**Glycyl-glycine**

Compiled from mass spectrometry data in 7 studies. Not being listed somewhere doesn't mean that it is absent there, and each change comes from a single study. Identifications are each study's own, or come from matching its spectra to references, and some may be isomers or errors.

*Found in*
prostate (Homo sapiens)	1 study
cerebellum (Homo sapiens)	1 study
inferior temporal gyrus (Homo sapiens)	1 study
rectal tumor (Homo sapiens)	1 study
HEK293 cells (Homo sapiens)	1 study
HEK293T cells (Homo sapiens)	1 study
heart ventricle (Mus musculus)	1 study
skeletal muscle (Mus musculus)	1 study
subcutaneous adipose tissue (Mus musculus)	1 study
blood serum (Mus musculus)	1 study